## PRKD1, Serine/threonine-protein kinase D1, Homo sapiens [Q15139]

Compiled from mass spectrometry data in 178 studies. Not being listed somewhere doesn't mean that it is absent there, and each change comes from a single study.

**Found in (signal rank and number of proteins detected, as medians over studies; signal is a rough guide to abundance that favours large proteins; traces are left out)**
- prostate tumor orthograft (Homo sapiens with Mus musculus) — no. 310 of 2700 (1 study)
- LNCaP cells — no. 820 of 5000 (8 studies, middle half 650 to 1100)
- pelvis bone marrow — no. 1200 of 5500 (1 study)
- A673 cells — no. 1300 of 6300 (1 study)
- LNCaP AI cells — no. 1500 of 6700 (1 study)
- cancer-associated fibroblasts — no. 1500 of 6700 (2 studies, 1200 to 1800)
- MRC-5 cells — no. 1100 of 3500 (1 study)
- vertebra bone marrow — no. 1500 of 5400 (1 study)
- OVCAR-8 cells — no. 1900 of 6000 (1 study)
- prostate tumor xenograft — no. 1000 of 1500 (1 study)
- MO3.13 cells — no. 1600 of 3200 (1 study)
- NCI-H660 cells — no. 2900 of 9500 (1 study)
- differentiated neural progenitor cells — no. 2400 of 5900 (1 study)
- coronary artery smooth muscle cells — no. 2000 of 4000 (1 study)
- sperm — no. 2600 of 6800 (2 studies, 1000 to 4300)
- osteoblasts — no. 2700 of 7100 (1 study)
- GAMG cells — no. 2700 of 6600 (1 study)
- TIG-3 cells — no. 2800 of 6700 (1 study)
- HFFF-TERT fibroblasts — no. 2900 of 6900 (2 studies, 2100 to 3700)
- bone marrow mesenchymal stromal cells — no. 2700 of 5800 (1 study)
- D283 Med cells — no. 3500 of 9600 (1 study)
- HFFF-TERT fibroblasts (Homo sapiens with Vaccinia virus) — no. 3000 of 6900 (2 studies, 2100 to 3800)
- cholangiocytes — no. 3100 of 7500 (1 study)
- skeletal muscle myotubes — no. 2100 of 3300 (1 study)
- synovial fibroblasts — no. 2800 of 6000 (1 study)
- mesenchymal stem cells — no. 3200 of 7500 (1 study)
- placenta barrier model — no. 3200 of 7000 (1 study)
- myotubes — no. 2600 of 4800 (1 study)
- Jurkat cells — no. 3500 of 8400 (3 studies, 2100 to 4800)
- skin fibroblasts — no. 2800 of 4900 (4 studies, 2200 to 3400)
- articular chondrocytes — no. 3400 of 7200 (1 study)
- adrenal gland — no. 3300 of 6900 (2 studies, 2900 to 3700)
- BJ-5ta cells — no. 3200 of 6400 (1 study)
- dermal fibroblasts — no. 3100 of 5900 (3 studies, 2100 to 3300)
- Huh7 cells — no. 3600 of 8200 (5 studies, 2200 to 4500)
- VCaP cells — no. 3400 of 7100 (1 study)
- HFFF-TERT fibroblasts (Homo sapiens with human cytomegalovirus) — no. 3100 of 5800 (1 study)
- melanoma cells — no. 3500 of 7400 (1 study)
- HFFF2 cells — no. 3400 of 6700 (1 study)
- prostate cancer cells — no. 4100 of 9600 (1 study)
- A375 cells — no. 3500 of 6800 (3 studies, 2400 to 3800)
- KGN cells — no. 2900 of 4600 (2 studies, 2300 to 3400)
- Huh7 cells (Homo sapiens with MERS coronavirus) — no. 3500 of 6900 (1 study)
- soleus muscle — no. 3200 of 5800 (1 study)
- dental pulp stem cells — no. 2800 of 4400 (1 study)
- pelvis — no. 3200 of 5400 (1 study)
- SH-SY5Y cells — no. 4200 of 9400 (3 studies, 3700 to 5200)
- hepatic stellate cells — no. 3500 of 6400 (1 study)
- kidney tubulointerstitium — no. 3600 of 6800 (1 study)
- hESC-derived organoids — no. 3800 of 7200 (1 study)
- skull bone marrow — no. 3000 of 4300 (1 study)
- HEK293T cells — no. 4000 of 8000 (8 studies, middle half 3500 to 4400)
- umbilical vein endothelial cells — no. 3500 of 5900 (3 studies, 3300 to 3700)
- DAOY cells — no. 3500 of 5900 (2 studies, 3200 to 3800)
- U2OS cells — no. 3900 of 7000 (6 studies, 2900 to 5400)
- CA1 region of hippocampus — no. 3400 of 5300 (1 study)
- HFF-1 cells — no. 3900 of 7200 (2 studies, 3500 to 4400)
- fibroblasts (Homo sapiens with Murine respirovirus) — no. 4000 of 7300 (1 study)
- UM-UC-3 cells — no. 3400 of 5200 (1 study)
- COR-L24 cells — no. 4400 of 8500 (1 study)
- fibroblasts — no. 4100 of 7300 (3 studies, 3200 to 4400)
- Huh7 cells (Homo sapiens with SARS coronavirus) — no. 3800 of 6500 (1 study)
- WM239A cells — no. 4100 of 7200 (1 study)
- IMR-90 cells — no. 4200 of 7500 (1 study)
- lentoid bodies — no. 4600 of 8700 (1 study)
- fibroblasts (Homo sapiens with human cytomegalovirus) — no. 4000 of 6600 (1 study)
- ovarian tumor — no. 4200 of 7300 (1 study)
- foreskin fibroblasts — no. 4200 of 7200 (1 study)
- induced pluripotent stem cells — no. 4400 of 7800 (3 studies, 3900 to 5500)
- thoracic aorta — no. 4100 of 6800 (1 study)
- iPSC-derived cardiomyocytes — no. 4100 of 6500 (3 studies, 3100 to 4600)
- HFFF-TERT fibroblasts (Homo sapiens with Human betaherpesvirus 5) — no. 4000 of 6200 (1 study)
- hTERT RPE-1 cells — no. 4500 of 7800 (2 studies, 4300 to 4700)
- kidney cortex — no. 4000 of 6200 (1 study)
- U251 cells — no. 3800 of 5400 (1 study)
- heart left ventricle — no. 3800 of 5500 (1 study)
- MD55A3 cells — no. 4500 of 7700 (1 study)
- HEK293 cells — no. 4600 of 7900 (10 studies, middle half 3400 to 5600)
- HFFF2 cells (Homo sapiens with Human betaherpesvirus 5) — no. 4200 of 6800 (1 study)
- SK-MEL-2 cells — no. 4600 of 8000 (1 study)
- Hs 578T cells — no. 3800 of 5500 (1 study)
- osteosarcoma cells — no. 4400 of 7100 (1 study)
- PC-3 cells — no. 4500 of 7600 (3 studies, 4100 to 4700)
- giant cell tumor of bone cells — no. 4400 of 7000 (1 study)
- renal proximal tubular epithelial cells (Homo sapiens with BK polyomavirus) — no. 4600 of 7500 (1 study)
- renal proximal tubular epithelial cells — no. 4600 of 7500 (1 study)
- neural stem cells — no. 4900 of 8400 (2 studies, 4200 to 5700)
- HMC3 cells — no. 4900 of 8200 (1 study)
- HUVEC — no. 5100 of 8900 (2 studies, 4900 to 5300)
- ARPE-19 cells — no. 4900 of 8300 (1 study)
- dermal microvascular endothelial cells — no. 4400 of 6500 (1 study)
- SW620 cells — no. 4700 of 7200 (1 study)
- brain — no. 4400 of 6300 (1 study)
- kidney — no. 4500 of 6400 (1 study)
- A549 cells — no. 5000 of 8000 (5 studies, 3200 to 5900)
- fibroblasts (Homo sapiens with Human betaherpesvirus 5) — no. 4600 of 6900 (1 study)
- bone marrow mesenchymal stem cells — no. 4700 of 7100 (1 study)
- head and neck squamous cell carcinoma tumor — no. 5400 of 9200 (1 study)
- embryoid bodies — no. 5500 of 9500 (1 study)
- EA.hy926 cells — no. 5000 of 7900 (2 studies, 4000 to 6000)
- mesangial cells — no. 4700 of 6800 (1 study)
- iPSC-derived cardiac cells — no. 4700 of 6800 (1 study)
- TT cells — no. 5200 of 8100 (1 study)
- LPS141 cells — no. 5200 of 8200 (1 study)
- Merkel cell carcinoma xenograft tumor (Homo sapiens with Mus musculus) — no. 6000 of 11000 (1 study)
- liver endothelial cells — no. 5300 of 8400 (1 study)
- SK-MEL-147 cells — no. 5200 of 8000 (1 study)
- HAP1 cells — no. 5300 of 8100 (2 studies, 4900 to 5600)
- BE(2)-C cells — no. 5100 of 7400 (1 study)
- kidney tubular epithelial cells — no. 5700 of 9200 (1 study)
- 1BR3-hTERT cells — no. 5200 of 7400 (1 study)
- Flp-In 293 cells — no. 5300 of 7700 (1 study)
- endothelial colony forming cells — no. 5500 of 8300 (1 study)
- blood outgrowth endothelial cells — no. 5700 of 8300 (1 study)
- SK-MEL-28 cells — no. 6600 of 11000 (1 study)
- HEK293 Flp-In cells — no. 5800 of 8400 (1 study)
- lung endothelial cells — no. 5800 of 8500 (1 study)
- MDA-MB-468 cells — no. 6600 of 11000 (1 study)
- cardiac endothelial cells — no. 5900 of 8400 (1 study)
- aortic endothelial cells — no. 6000 of 8600 (1 study)

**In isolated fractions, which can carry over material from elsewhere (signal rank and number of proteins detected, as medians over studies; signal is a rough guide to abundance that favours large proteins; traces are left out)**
- LNCaP cells, extracellular vesicles — no. 920 of 3800 (1 study)
- fibroblasts, cytosol (Homo sapiens with Murine respirovirus) — no. 1400 of 5900 (1 study)
- fibroblasts, cytosol — no. 1500 of 6100 (1 study)
- IMR-90 cells, insoluble fraction — no. 2100 of 7300 (1 study)

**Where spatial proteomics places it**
- cytosol — NCI-H1975 cells, NCI-H2009 cells, SGBS adipocytes, SGBS preadipocytes
- cytosol, including cytoskeleton — MCF7 cells, NCI-H322 cells, U251 cells

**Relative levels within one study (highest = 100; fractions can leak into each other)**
- pleura cancer cell lines 100, central nervous system cancer cell lines 75, bone cancer cell lines 71, skin cancer cell lines 70, down to autonomic ganglia cancer cell lines 17
- HCC1187 cells 100, MCF7 cells 52, LCC2 cells 45, HCC1569 cells 39, down to SK-BR-3 cells 24
- MCF7 cells 100, SUM149PT cells 86, HCC1419 cells 85, MDA-MB-157 cells 71, down to HCC1143 cells 46
- SUM185PE cells 100, MDA-MB-453 cells 69, HCC1937 cells 24, HCC1599 cells 23, down to MDA-MB-468 cells 15
- SK-MEL-1 cells 100, A375 cells 84, G-361 cells 70, SH-4 cells 58, down to RPMI-7951 cells 38
- COR-L24 cells 100, TT cells 40, KYSE-270 cells 7
- pelvis 100, vertebra 36
- LNCaP cells 100, HEK293 cells 12, GAMG cells 8, A549 cells 6, down to HepG2 cells 1

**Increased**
- osteogenic induction for 14 days vs growth medium (day 0), mock control cells — human ASC/TERT1 adipose-derived mesenchymal stem cells carrying an empty vector — 3.1× (n=3)
- osteogenic induction for 14 days vs growth medium (day 0), control shRNA cells — human ASC/TERT1 adipose-derived mesenchymal stem cells carrying a control shRNA vector — 3.9× (n=3)
- SARS-CoV-2 infection (24 h) vs mock — human Calu-3 cells — 1.7× (n=3)
- 120 days of differentiation vs undifferentiated stem cells — human neocortex-derived neuroepithelial stem cell cultures — 1.6× (n=2)
- Ngn2-induced neurons (18 days) vs hiPSCs — human hiPSC-derived Ngn2-induced neurons vs human hiPSCs — 4.8× (n=2)
- apalutamide-resistant vs parental — human LNCaP prostate cancer cells grown as 3D organoids in matrix — 1.6× (n=4)
- LNCaP prostate cancer cells vs benign RWPE-1 cells, both in MEM — human LNCaP prostate cancer cells vs human RWPE-1 benign prostate epithelial cells — 3.3× (n=3)
- long-term estrogen-deprived (LTED) cells in their own estrogen-free medium vs parental cells in normal medium — human MCF7 breast cancer cells — 2.6× (n=3)
- STAU1 knockdown vs control — human RD embryonal rhabdomyosarcoma cells — 2.7× (n=3)
- day 3 vs day 0 of neuronal induction, 2D culture — human ReNcell neural stem cells differentiated into neurons — 1.5× (n=2)
- day 8 vs day 0 of neuronal induction, 2D culture — human ReNcell neural stem cells differentiated into neurons — 1.6× (n=2)
- 10 µM TBBPA vs DMSO (8 days) — in vitro differentiated human SGBS adipocytes — 1.6× (n=4)
- 10 µM L41 (72 h) vs untreated — human U251 glioblastoma cells — 1.5× (n=3)
- reconditioning with whole blood vs decellularized — tissue-engineered human veins — 2.1× (n=15)

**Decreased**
- long-term zinc treatment vs untreated — human 22Rv1 prostate cancer cells — 2.4× (n=3)
- 22Rv1 prostate cancer cells vs benign RWPE-1 cells, both in MEM — human 22Rv1 prostate cancer cells vs human RWPE-1 benign prostate epithelial cells — 1.5× (n=3)
- CR-1-31-B (10 nM, 36 h) vs DMSO — BRAF-inhibitor-resistant human A375R melanoma cells selected with PLX4032 — 1.7× (n=4)
- alpha variant SARS-CoV-2 (7 days) vs not infected — human Calu-3 lung adenocarcinoma cells — 1.4× (n=3)
- conversion into adipocyte-like cells vs non-converted fibroblasts — normal human dermal fibroblasts cultured in vitro — quantified only in Fibroblasts (n=6)
- rosiglitazone vs solvent control — adipocytes differentiated in culture from stromal vascular fraction cells of human subcutaneous adipose tissue — 3.7× (n=7)
- COX6B1 knockout vs wild type — human HEK293 cells — 1.7× (n=3)
- ATP5F1B knockout vs wild type — human HEK293 cells — 1.5× (n=3)
- DMAG-17 (3 days) vs untreated — proliferative early-passage human IMR90 lung fibroblasts — 1.9× (n=3)
- iPSC 201B7 vs parental dermal fibroblasts — human induced pluripotent stem cells 201B7 vs human dermal fibroblasts HDF1388 in culture — 5.7× (n=3)
- day 60 vs day 5 of maturation, wild type — human iPSC-derived cardiomyocytes — 4.7× (n=3)
- day 60 vs day 5 of maturation, cTnC D65A mutant — human iPSC-derived cardiomyocytes — 2.5× (n=3)
- day 7 of differentiation vs day 0 iPSCs — human Ff-I01 iPSCs differentiated into hepatocyte-like cells in 2D culture — 1.8× (n=3)
- day 13 of differentiation vs day 0 iPSCs — human Ff-I01 iPSCs differentiated into hepatocyte-like cells in 2D culture — 1.7× (n=3)
- day 21 of differentiation vs day 0 iPSCs — human Ff-I01 iPSCs differentiated into hepatocyte-like cells in 2D culture — 2.1× (n=3)
- 10 nM R1881 vs ethanol vehicle — human LNCaP cells grown in charcoal-stripped serum medium — 3.3× (n=3)
- doxycycline-induced expanded PABPN1 (Ala16) vs vehicle — cytosolic fraction of human MB135 myoblasts with inducible PABPN1 Ala16 — 1.6× (n=3)
- tamoxifen-resistant (TAMR) vs parental, both serum-starved and unstimulated — human MCF7 breast cancer cells — 1.5× (n=3)
- IGF1 supplementation vs none, day 5 of differentiation — primary human myotubes differentiated in culture from skeletal muscle myoblasts in serum-free medium — 1.6× (n=4)
- IGF1 supplementation vs none, day 9 of differentiation — primary human myotubes differentiated in culture from skeletal muscle myoblasts in serum-free medium — 1.5× (n=4)
- day 10 vs day 1 of differentiation, without IGF1 — primary human myotubes differentiated in culture from skeletal muscle myoblasts in serum-free medium — 1.8× (n=4)
- day 10 vs day 1 of differentiation, with IGF1 — primary human myotubes differentiated in culture from skeletal muscle myoblasts in serum-free medium — 2.4× (n=4)
- day 59 duct-like organoids vs day 13 pancreatic progenitors — pancreatic cells differentiated in vitro from human embryonic stem cell line HUES8 — 1.3× (n=3)
- PC3 prostate cancer cells vs benign RWPE-1 cells, both in MEM — human PC3 prostate cancer cells vs human RWPE-1 benign prostate epithelial cells — 1.8× (n=3)
- doxycycline-induced EWSR1-FLI1 knockdown vs untreated — human POE Ewing sarcoma cells with doxycycline-inducible EWSR1-FLI1 shRNA — 1.8× (n=3)
- rosiglitazone vs DMSO (4 days) — in vitro differentiated human SGBS adipocytes — 1.6× (n=4)
- 500 nM decitabine vs untreated — human SKOV3-IP1 ovarian cancer cells — quantified only in control (n=3)

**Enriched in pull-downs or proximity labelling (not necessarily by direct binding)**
- tcDNA phosphorothioate SSO pull-down vs beads alone — streptavidin bead pull-downs from lysates of differentiated human KM571 muscle cells — quantified only in tcDNA SSO (n=3)
- tcDNA TSB-C1 pull-down vs beads alone — streptavidin bead pull-downs from lysates of differentiated human KM571 muscle cells — quantified only in tcDNA TSB-C1 (n=3)
- tcDNA TSB-T3 pull-down vs beads alone — streptavidin bead pull-downs from lysates of differentiated human KM571 muscle cells — quantified only in tcDNA TSB-T3 (n=3)
- PIH1D1 BioID vs EGFP BioID, starvation — streptavidin pull-downs of BioID-labelled proteins from human Flp-In T-REx 293 cells — 2.2× (n=3)
- RPAP3 BioID vs EGFP BioID, with FBS — streptavidin pull-downs of BioID-labelled proteins from human Flp-In T-REx 293 cells — 2.9× (n=3)
- UXT BioID vs EGFP BioID, with FBS — streptavidin pull-downs of BioID-labelled proteins from human Flp-In T-REx 293 cells — 3.9× (n=3)
- UXT BioID vs EGFP BioID, starvation — streptavidin pull-downs of BioID-labelled proteins from human Flp-In T-REx 293 cells — 3.5× (n=3)
- FLAG-USP19 pull-down vs FLAG-MXRA8 pull-down — anti-FLAG pull-downs from human HEK293T cells — quantified only in USP19 bait (n=4)
- FLAG-PRKD1 pull-down vs empty vector pull-down — anti-FLAG pull-downs from human HKE3 colorectal cancer cells — 18× (n=6)
- CDK5RAP2 pull-down vs no-antibody control — centrosome-bait immunoprecipitates from iPSC-derived human neurons (day 40) — quantified only in CDK5RAP2 (n=4)
- TYK2-TurboID vs TurboID-GFP-NES, no IFN-α2 — streptavidin pull-downs of biotinylated proteins from human MRC-5/hTERT lung fibroblasts expressing TurboID fusions — quantified only in TYK2 0 min (n=3)
- TYK2-TurboID vs TurboID-GFP-NES, both with IFN-α2 for 20 min — streptavidin pull-downs of biotinylated proteins from human MRC-5/hTERT lung fibroblasts expressing TurboID fusions — quantified only in TYK2 20 min (n=3)
- TYK2-TurboID vs TurboID-GFP-NES, both with IFN-α2 for 120 min — streptavidin pull-downs of biotinylated proteins from human MRC-5/hTERT lung fibroblasts expressing TurboID fusions — 7.7× (n=3)

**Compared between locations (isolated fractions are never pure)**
- cancer-associated fibroblasts vs cancer cell lines — Homo sapiens — 21× higher (n=3)
- skull vs pelvis — Homo sapiens — 2.2× lower (n=15)

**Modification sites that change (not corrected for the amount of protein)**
- S205 phosphorylation (Q15139): glucagon vs vehicle — human hepatocellular carcinoma cells, phosphopeptide-enriched — 2.1× higher (n=4)
- S205 phosphorylation (Q15139): 2 µM rosiglitazone vs solvent control — differentiated human SGBS adipocytes at day 12 — 2.1× lower (n=4)
- S205 phosphorylation (Q15139): 4 days vs 0 min of differentiation — human pluripotent stem cells differentiating into cerebral organoids — 1.9× higher (n=4)
- S205 phosphorylation (Q15139): 8 days vs 0 min of differentiation — human pluripotent stem cells differentiating into cerebral organoids — 1.9× higher (n=4)
- S205 and/or S208 phosphorylation (Q15139): SARS-CoV-2 infection (24 h) vs mock — human A549-ACE2 cells — 2× higher (n=3)
- S208 phosphorylation (Q15139): 10% serum (10 min) vs untreated — human BT-474 cells — 1.6× higher (n=4)
- S208 phosphorylation (Q15139): 10% serum (10 min) vs untreated — human cardiac myocytes (HCM) in culture — 3.7× higher (n=4)
- S208 phosphorylation (Q15139): 10% serum (10 min) vs untreated — human ML-1 cells — 1.6× higher (n=4)
- S208 phosphorylation (Q15139): 2 µM rosiglitazone vs solvent control — differentiated human SGBS adipocytes at day 12 — 2.2× lower (n=4)
- S208 phosphorylation (Q15139): differentiated adipocytes (solvent) vs preadipocytes — differentiated human SGBS adipocytes at day 12 vs human SGBS preadipocytes — 8.6× higher (n=4)
- S219 phosphorylation (Q15139): 10% serum (10 min) vs untreated — human BT-474 cells — 33× higher (n=4)
- S219 phosphorylation (Q15139): 10% serum (10 min) vs untreated — human cardiac myocytes (HCM) in culture — 5× higher (n=4)
- S219 phosphorylation (Q15139): 10% serum (10 min) vs untreated — human ML-1 cells — 150× higher (n=4)
- S235 phosphorylation (Q15139): 10% serum (10 min) vs untreated — human cardiac myocytes (HCM) in culture — 15× lower (n=4)
- S235 phosphorylation (Q15139): 10% serum (10 min) vs untreated — human ML-1 cells — 2.5× lower (n=4)
- S237 phosphorylation (Q15139): 10% serum (10 min) vs untreated — human BT-474 cells — 48× higher (n=4)
- S237 phosphorylation (Q15139): 10% serum (10 min) vs untreated — human cardiac myocytes (HCM) in culture — 7× higher (n=4)
- S237 phosphorylation (Q15139): VEGFA (5 min) vs untreated — human coronary artery endothelial cells in culture — quantified only in VEGFA 5 min (n=4)
- S237 phosphorylation (Q15139): VEGFA (15 min) vs untreated — human coronary artery endothelial cells in culture — quantified only in VEGFA 15 min (n=4)
- S237 phosphorylation (Q15139): monkeypox virus infection (24 h) vs mock — human foreskin fibroblast HFF-1 cells — 2× higher (n=5)
- S237 phosphorylation (Q15139): 10% serum (10 min) vs untreated — human ML-1 cells — 17× higher (n=4)
- S237 phosphorylation (Q15139): vvDD-IL2 vaccinia virus infection vs mock — human PANC-1 pancreatic carcinoma cells — 1.5× higher (n=4)
- S237 phosphorylation (Q15139): 2 µM rosiglitazone vs solvent control — differentiated human SGBS adipocytes at day 12 — 1.8× lower (n=4)
- S237 phosphorylation (Q15139): differentiated adipocytes (solvent) vs preadipocytes — differentiated human SGBS adipocytes at day 12 vs human SGBS preadipocytes — 4.6× higher (n=4)
- S239 phosphorylation (Q15139): USP7 inhibitor (2 h) vs untreated — human retinal pigment epithelial cells — 1.7× higher (n=3)
- S239 phosphorylation (Q15139): USP7 inhibitor (4 h) vs untreated — human retinal pigment epithelial cells — 1.7× higher (n=2)
- S239 phosphorylation (Q15139): okadaic acid vs untreated — human retinal pigment epithelial cells — 2.2× higher (n=3)
- S249 phosphorylation (Q15139): SARS-CoV-2 infection (24 h) vs mock — human A549-ACE2 cells — 2.1× higher (n=3)
- S249 phosphorylation (Q15139): glucagon vs vehicle — human hepatocellular carcinoma cells, phosphopeptide-enriched — 23× higher (n=4)
- S249 phosphorylation (Q15139): 10% serum (10 min) vs untreated — human ML-1 cells — 1.6× higher (n=4)
- S249 phosphorylation (Q15139): 2 µM rosiglitazone vs solvent control — differentiated human SGBS adipocytes at day 12 — 1.7× lower (n=4)
- S401 phosphorylation (Q15139): 10% serum (10 min) vs untreated — human ML-1 cells — 2× higher (n=4)
- S548 phosphorylation (Q15139): 10% serum (10 min) vs untreated — human cardiac myocytes (HCM) in culture — 3.8× higher (n=4)
- S548 phosphorylation (Q15139): 10% serum (10 min) vs untreated — human ML-1 cells — 100× higher (n=4)
- S548 phosphorylation (Q15139): 2 µM rosiglitazone vs solvent control — differentiated human SGBS adipocytes at day 12 — quantified only in solvent (n=4)
- S548 phosphorylation (Q15139): differentiated adipocytes (solvent) vs preadipocytes — differentiated human SGBS adipocytes at day 12 vs human SGBS preadipocytes — quantified only in solvent (n=4)
- S549 phosphorylation (Q15139): 10% serum (10 min) vs untreated — human cardiac myocytes (HCM) in culture — 48× higher (n=4)
- S549 phosphorylation (Q15139): VEGFA (5 min) vs untreated — human coronary artery endothelial cells in culture — quantified only in VEGFA 5 min (n=4)
- S549 phosphorylation (Q15139): USP7 inhibitor (2 h) vs untreated — human retinal pigment epithelial cells — 1.3× lower (n=3)
- S549 phosphorylation (Q15139): okadaic acid vs untreated — human retinal pigment epithelial cells — 1.5× higher (n=3)
- S738 phosphorylation (Q15139): vvDD-IL2 vaccinia virus infection vs mock — human PANC-1 pancreatic carcinoma cells — 1.4× higher (n=4)
- S742 phosphorylation (Q15139): CRP-XL (10 µg/ml, 5 min) vs resting — washed blood platelets from healthy adult volunteers — 3.7× higher (n=5)
- S742 phosphorylation (Q15139): 10% serum (10 min) vs untreated — human cardiac myocytes (HCM) in culture — 2.9× higher (n=4)
- S742 phosphorylation (Q15139): 10% serum (10 min) vs untreated — human DLD-1 cells — 4.3× higher (n=4)
- S742 phosphorylation (Q15139): 10% serum (10 min) vs untreated — human ML-1 cells — 6.8× higher (n=4)
- S910 phosphorylation (Q15139): 10% serum (10 min) vs untreated — human cardiac myocytes (HCM) in culture — 2.8× higher (n=4)
- S910 phosphorylation (Q15139): 10% serum (10 min) vs untreated — human ML-1 cells — 6× higher (n=4)